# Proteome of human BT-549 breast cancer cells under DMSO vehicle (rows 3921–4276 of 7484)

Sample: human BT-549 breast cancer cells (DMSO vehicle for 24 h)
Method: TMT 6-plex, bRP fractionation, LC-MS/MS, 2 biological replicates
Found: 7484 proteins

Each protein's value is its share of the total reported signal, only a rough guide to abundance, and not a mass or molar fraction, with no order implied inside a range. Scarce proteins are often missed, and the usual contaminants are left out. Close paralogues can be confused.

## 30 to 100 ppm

AARSD1
ABHD17A
ACADSB
ACBD5
ACOT8
ADAMTS15
AFAP1
AGTPBP1
AK5
AKAP10
ALDH1L2
ALDH2
ANAPC2
ANGPTL4
ARL1
ARL2BP
ARPP19
ATG4B
ATP5F1E
ATP5PF
ATP6V1G1
AURKB
AVEN
BAG1
BNC2
BPHL
BRCC3
BTN2A1
C1orf52
C2CD5
CAMLG
CCDC134
CCPG1
CD151
CD9
CD99L2
CDC20
CDK17
CDK7
CEP85L
CGAS
CHD7
CIAO1
CIC
CKS2
CLEC16A
CLP1
CNOT4
COIL
COMMD2
COPS8
COX7C
CPM
CPPED1
CRIM1
CSNK1D
CSPP1
CSTF2
CTDSPL2
CTSZ
CWC15
CYBC1
CYP20A1
DAB2IP
DAP
DCTN6
DDRGK1
DDX39A
DECR2
DHPS
DHRS1
DHRS7B
DMXL1
DMXL2
DNAJC17
DNAJC5
DNASE2
DOCK9
DPH1
DPH5
EMC4
EMC9
ENG
ENPP4
ENTR1
EOGT
EPHA5
ERLEC1
EZH2
FAHD2A
FAU
FBLN2
FBXO22
FBXO6
FHOD1
FOXRED1
FRMD6
FXN
FYTTD1
GABPA
GALNT10
GGA3
GGT7
GHDC
GINS1
GMFB
GMIP
GNAQ
GNS
GORASP2
GPD1L
GRK2
GRK6
GRWD1
GSTM2
H1-4
HEXA
HIRIP3
HMG20A
HOOK2
HPF1
HRH1
HYAL2
HYPK
IFT27
INCENP
INTS14
IRAK4
IRF3
IRF9
ISOC1
ITGA4
ITGB5
KATNAL1
KGD4
KHNYN
KIAA0319L
KIN
KNOP1
KSR1
L1CAM
LAMTOR3
LENG8
LEO1
LSAMP
LSM1
LTBP3
LTV1
LYPLAL1
MAIP1
MAN1A2
MANBA
MAP1A
MAP1LC3B2
MED23
METAP2
METTL14
METTL2B
MKLN1
MME
MNAT1
MOCS3
MORC3
MORF4L2
MPP1
MRPL16
MRPL18
MRPL46
MRPL47
MRPS11
MRPS18B
MRPS24
MRPS30
MTFP1
MTMR1
MXRA7
MYCBP
N4BP1
NAPRT
NCAPD3
NCDN
NDC1
NDUFA5
NDUFA6
NDUFA8
NDUFAF3
NECTIN3
NEK6
NEPRO
NFIB
NISCH
NME4
NME7
NOL7
NOTCH1
NQO2
NR2F1
NUBP1
NUDT12
NUDT18
NUDT2
ODR4
ORC4
OSBPL2
PAK4
PANK1
PCGF2
PCIF1
PCYT1B
PDGFRA
PDLIM4
PDZD11
PEF1
PEX5
PGGT1B
PHC3
PHF23
PHKB
PIP4P1
PLAU
PLEKHF1
PLEKHM2
POLR2J
POLR3D
PPP1R2
PPP1R9B
PPP2R5C
PQBP1
PRKAR2B
PRKCI
PRMT9
PRNP
PRTFDC1
PRUNE1
PTPN13
PUM2
PYCR1
RAB11FIP1
RAB15
RAB33A
RAB33B
RAB5B
RAB8B
RALGAPA2
RANBP10
RBBP9
RBFOX2
RBM42
RBMS3
RCOR3
RDH14
REL
RGPD5
RGS10
RIGI
RINT1
RNF123
RNF149
RPS6KA5
RRAS2
RRP8
RYBP
SAP130
SAT2
SCO1
SCO2
SEC61B
SEPHS2
SERINC3
SESTD1
SETMAR
SF3B4
SFXN3
SGPP1
SGTB
SLC20A1
SLC25A20
SLC25A29
SLC35B2
SLC38A1
SMC6
SMCR8
SPAG1
SPARC
SPC24
SPG11
SPIRE1
SPPL2B
SRA1
SSU72
SSX2IP
STAM2
STARD13
STARD3
STARD7
STAT5B
STAT6
STEEP1
STMN3
STON2
STRIP1
TAF9
TANK
TBC1D25
TBCEL
TDG
TES
TEX30
THBS3
TIMM21
TJAP1
TMED5
TMEM209
TMEM30A
TOM1L2
TPD52L1
TPMT
TRA2A
TRAFD1
TRAPPC11
TRAPPC13
TRAPPC9
TRMT2A
TRMT61A
TRUB1
TSC22D1
TSPYL1
TTC5
TTYH3
UBE2D3
UBE2R2
UBE2T
UBL7
UFSP2
UNC13B
UNK
UPP1
URI1
USP19
USP34
UTP11
UTP25
WDR74
WDSUB1
WLS
WRNIP1
WWP1
YEATS4
YJU2
YY1
ZCCHC3
ZFC3H1
ZMYND11
ZNF384
ZNF644
ZSWIM8